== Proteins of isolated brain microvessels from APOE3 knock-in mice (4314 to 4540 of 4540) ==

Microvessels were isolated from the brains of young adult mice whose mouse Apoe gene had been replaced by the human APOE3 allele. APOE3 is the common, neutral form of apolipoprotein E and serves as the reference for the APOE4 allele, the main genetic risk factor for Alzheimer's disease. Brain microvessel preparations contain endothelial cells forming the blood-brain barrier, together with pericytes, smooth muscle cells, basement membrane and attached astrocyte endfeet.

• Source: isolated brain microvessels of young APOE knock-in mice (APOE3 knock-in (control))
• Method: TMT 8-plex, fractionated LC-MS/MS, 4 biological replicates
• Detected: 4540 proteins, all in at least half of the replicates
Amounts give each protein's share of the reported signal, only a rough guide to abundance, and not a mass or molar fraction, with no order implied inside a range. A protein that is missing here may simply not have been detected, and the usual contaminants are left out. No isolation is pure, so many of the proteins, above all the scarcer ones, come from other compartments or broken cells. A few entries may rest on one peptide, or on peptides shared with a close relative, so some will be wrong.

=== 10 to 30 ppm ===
• 1500009L16Rik
• 2310022B05Rik | known location: cytoplasm
• Abhd14b
• Adcyap1r1 | known location: cell membrane
• Adgrl3
• Agpat2 | known location: endoplasmic reticulum
• Aifm3 | known location: mitochondrion
• Akap10 | known location: mitochondrion and membrane
• Alg14 | known location: endoplasmic reticulum
• Alox12 | known location: cytoplasm and cytosol
• Ankhd1
• Apoa2 | known location: secreted
• Apoh | known location: secreted
• Atg5 | known location: cytoplasm and preautophagosomal structure membrane
• Atl1 | known location: endoplasmic reticulum and Golgi
• Axl | known location: cell membrane
• Bak1 | known location: mitochondrion
• Blvrb | known location: cytoplasm
• Bri3bp | known location: mitochondrion
• Cadm4 | known location: membrane
• Ccdc86 | known location: nucleus and chromosome
• Ccnt1 | known location: nucleus
• Ceacam1 | known location: cell membrane and lateral cell membrane
• Celf1 | known location: nucleus and cytoplasm
• Chid1 | known location: secreted and lysosome
• Chmp2b | known location: cytoplasm and cytosol
• Chmp7 | known location: cytoplasm and nucleus
• Cmtm6 | known location: cell membrane and early endosome membrane
• Cnih4 | known location: membrane and endoplasmic reticulum
• Col4a5
• Colgalt2 | known location: endoplasmic reticulum
• Coq6 | known location: mitochondrion and Golgi
• Cox7a2l | known location: mitochondrion
• Creld2 | known location: endoplasmic reticulum
• Crlf3 | known location: cytoplasm
• Cx3cl1 | known location: cell membrane and secreted
• Cystm1
• Dazap1 | known location: cytoplasm and nucleus
• Dcun1d3 | known location: cell membrane and cytoplasm
• Dock5 | known location: cytoplasm and cell membrane
• Dpp9 | known location: cytoplasm and cytosol
• Dvl2 | known location: cell membrane and cytoplasm
• Ebf1 | known location: nucleus
• Ebna1bp2 | known location: nucleus and nucleolus
• Eed | known location: nucleus and chromosome
• Egln1 | known location: cytoplasm and nucleus
• Eif2d
• Ercc2 | known location: nucleus and cytoplasm
• Etnk1 | known location: cytoplasm
• Exosc1 | known location: nucleus and nucleolus
• Exosc5 | known location: nucleus and nucleolus
• Fam177a1
• Fam98a
• Fchsd1 | known location: cytoplasm and perikaryon
• Fmc1 | known location: mitochondrion
• Galnt1 | known location: Golgi and secreted
• Gfus
• Glrx3 | known location: cytoplasm and cytosol
• Gper1 | known location: nucleus and cytoplasm
• Grk6 | known location: membrane
• H2-M3
• Hdac6 | known location: cytoplasm and cytoskeleton
• Hdac7
• Hectd3 | known location: cytoplasm and perinuclear region
• Hgsnat | known location: lysosome
• Hycc1 | known location: cytoplasm and cytosol
• Hycc2 | known location: cytoplasm and cytosol
• Iap
• Ifitm2 | known location: cell membrane and lysosome
• Igkv3-4
• Ilkap | known location: cytoplasm
• Ints14 | known location: nucleus
• Itfg1 | known location: secreted and membrane
• Kcnj8 | known location: membrane
• Kcnma1
• Kdm5a | known location: nucleus and nucleolus
• Khdc4 | known location: nucleus and cytoplasm
• Klc2 | known location: cytoplasm and cytoskeleton
• Lamp1 | known location: lysosome and endosome membrane
• Larp7 | known location: nucleus and nucleoplasm
• Layn
• Ldb3 | known location: cytoplasm and perinuclear region
• Lgals8 | known location: cytoplasmic vesicle and cytoplasm
• Lipa | known location: lysosome
• Lmtk2 | known location: membrane
• Lrrc58
• Mcm2 | known location: nucleus and chromosome
• Mepce | known location: nucleus
• Mettl7a1
• Mrpl23 | known location: mitochondrion
• Mrto4 | known location: nucleus and nucleolus
• Mtx2 | known location: mitochondrion
• Mxra7
• Myh15
• Myo1f
• Nbea | known location: membrane and endomembrane system
• Ndufs7 | known location: mitochondrion
• Nlrx1 | known location: mitochondrion
• Nop14 | known location: nucleus and nucleolus
• Nos1 | known location: cell membrane and sarcolemma
• Nr3c1 | known location: cytoplasm and nucleus
• Nup58 | known location: nucleus and nuclear pore complex
• Odf2 | known location: cytoplasm and cytoskeleton
• P4ha2 | known location: endoplasmic reticulum
• Pak1
• Pan2 | known location: cytoplasm and p-body
• Pdf | known location: mitochondrion
• Pggt1b
• Phrf1
• Plekhg5 | known location: cytoplasm and perinuclear region
• Plxdc1 | known location: cell membrane and cell junction
• Pomgnt2 | known location: endoplasmic reticulum
• Praf2 | known location: endosome membrane
• Prkab1
• Pym1 | known location: cytoplasm and nucleus
• Qki | known location: cytoplasm and nucleus
• Rab35 | known location: cell membrane and membrane
• Rab3d | known location: cell membrane
• Rab8b | known location: cell membrane and cytoplasmic vesicle
• Rabggtb
• Rbbp9
• Rbfox2 | known location: nucleus and cytoplasm
• Rbm34 | known location: nucleus and nucleolus
• Rcc1 | known location: nucleus and chromosome
• Rchy1 | known location: nucleus and cytoplasm
• Rhob | known location: late endosome membrane and cell membrane
• Rmdn3 | known location: mitochondrion and cytoplasm
• Rps6ka4 | known location: nucleus
• Rsl1d1 | known location: nucleus and nucleolus
• Saal1 | known location: nucleus
• Samd9l | known location: early endosome and mitochondrion
• Scaf8 | known location: nucleus
• Sccpdh
• Seh1l | known location: chromosome and centromere
• Selenok | known location: endoplasmic reticulum and cell membrane
• Senp2 | known location: nucleus and nuclear pore complex
• Septin5 | known location: cytoplasm and cytoskeleton
• Serpinf2
• Set | known location: cytoplasm and cytosol
• Setd1a | known location: nucleus and chromosome
• Setd2 | known location: nucleus and chromosome
• Sf3b4 | known location: nucleus
• Sfxn5 | known location: mitochondrion
• Sik3 | known location: cytoplasm
• Slc29a1 | known location: basolateral cell membrane and apical cell membrane
• Slc35a2
• Slc37a3 | known location: endoplasmic reticulum and lysosome
• Slc7a11 | known location: cell membrane and cell projection
• Smpd4 | known location: endoplasmic reticulum and Golgi
• Snrpe | known location: cytoplasm and cytosol
• St3gal6 | known location: Golgi
• Stub1 | known location: cytoplasm and nucleus
• Sumf2 | known location: endoplasmic reticulum
• Taf10 | known location: nucleus
• Tars2 | known location: mitochondrion
• Tbce | known location: cytoplasm and cytoskeleton
• Tcaf2 | known location: cell membrane
• Tcn2 | known location: secreted
• Tex2 | known location: endoplasmic reticulum and nucleus
• Tfeb | known location: nucleus and cytoplasm
• Thyn1 | known location: nucleus
• Timm29 | known location: mitochondrion
• Tmem47 | known location: membrane and cell junction
• Tor4a | known location: membrane
• Tprg1l | known location: cytoplasmic vesicle and secretory vesicle
• Triap1 | known location: mitochondrion
• Trim12c
• Trim47 | known location: cytoplasm and nucleus
• Tspan4 | known location: membrane
• Tspyl4
• Tuba1c | known location: cytoplasm and cytoskeleton
• Twf2 | known location: cytoplasm and cytoskeleton
• Txndc15 | known location: cell projection and cilium membrane
• Txnrd3 | known location: cytoplasm and nucleus
• Ube2i | known location: nucleus and cytoplasm
• Ube2j2
• Vmp1 | known location: endoplasmic reticulum and cell membrane
• Vps37c | known location: late endosome membrane
• Vps51 | known location: Golgi and recycling endosome
• Wdr46 | known location: nucleus and nucleolus
• Wwox | known location: cytoplasm and nucleus
• Ybx3 | known location: cytoplasm and nucleus
• Yipf5 | known location: Golgi and cytoplasmic vesicle
• Zeb1 | known location: nucleus
• Zfp41 | known location: nucleus

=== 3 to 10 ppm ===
• Arhgap6 | known location: cytoplasm
• Bet1l
• Cadm1 | known location: cell membrane and synaptic cell membrane
• Cdipt
• Chmp1b1 | known location: cytoplasm and cytosol
• Clvs2 | known location: Golgi and early endosome membrane
• Cnn1
• Cnnm3 | known location: cell membrane
• Coq9 | known location: mitochondrion
• Custos | known location: nucleus
• Cyrib | known location: membrane and mitochondrion
• Dennd11
• Dhx8 | known location: nucleus
• Eef1a2 | known location: endoplasmic reticulum
• Emp2 | known location: Golgi and cell membrane
• Esf1 | known location: nucleus and nucleolus
• Gclc
• Ggh | known location: secreted and extracellular space
• Gypa | known location: membrane
• Habp4 | known location: nucleus and cytoplasm
• Kcnj16 | known location: membrane and basolateral cell membrane
• Keap1 | known location: cytoplasm and nucleus
• Lgals3bp | known location: secreted and extracellular space
• Lrp8 | known location: cell membrane and secreted
• Miga2 | known location: mitochondrion
• Mtmr14 | known location: cytoplasm
• Nhsl3
• Padi2 | known location: cytoplasm
• Pdxdc1
• Phf14 | known location: nucleus and chromosome
• Rgl2
• Serpina1e | known location: secreted
• Slc33a1 | known location: endoplasmic reticulum
• Smco4 | known location: membrane
• Srl | known location: sarcoplasmic reticulum lumen and sarcoplasmic reticulum membrane
• Stard13 | known location: cytoplasm and membrane
• Tbc1d22a
• Timm21 | known location: mitochondrion
• Usf2
• Wdr81 | known location: early endosome membrane and late endosome membrane
• Zbtb4 | known location: nucleus and chromosome

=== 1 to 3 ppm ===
• Ino80c